TG 13:0_18:2_18:2

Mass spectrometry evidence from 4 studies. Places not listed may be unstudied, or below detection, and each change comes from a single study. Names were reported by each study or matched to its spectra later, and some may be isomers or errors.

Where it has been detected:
  bone (Homo sapiens)	1 study
  white adipose tissue (Homo sapiens)	1 study
  brown adipose tissue (Mus musculus)	1 study
  blood plasma (Mus musculus)	1 study